# CASQ2, calsequestrin 2 (cardiac muscle), Equus caballus

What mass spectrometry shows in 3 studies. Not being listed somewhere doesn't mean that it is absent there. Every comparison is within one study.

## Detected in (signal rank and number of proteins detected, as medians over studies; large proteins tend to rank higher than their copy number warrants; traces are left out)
- right ventricle — rank 100 of 4600 (1 study)
- right atrium — rank 400 of 3900 (2 studies, 120 to 680)
- left ventricle — rank 460 of 3600 (2 studies, 140 to 770)
- left atrium — rank 450 of 3100 (3 studies, 91 to 540)